SLTM SAFB like transcription modulator, Sus scrofa [ENSSSCP00000004949]

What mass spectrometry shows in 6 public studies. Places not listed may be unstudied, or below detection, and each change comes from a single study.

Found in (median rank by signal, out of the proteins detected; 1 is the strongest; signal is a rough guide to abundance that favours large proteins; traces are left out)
• pancreatic ductal organoids [rank 2400 of 8300 (1 study)]
• cecum [rank 2000 of 3500 (1 study)]
• longissimus dorsi muscle [rank 2500 of 5100 (1 study)]
• stomach pylorus [rank 2000 of 3000 (1 study)]
• pancreas [rank 3600 of 6500 (2 studies, 3400 to 3900)]
• right atrium [rank 3300 of 5200 (1 study)]
• left atrium [rank 3400 of 5200 (1 study)]
• right ventricle [rank 3500 of 5000 (1 study)]

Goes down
• longissimus dorsi muscle of large-body Lijiang pigs | 6 months vs 0 months old, large-body Lijiang pigs | 1.6× (n=3)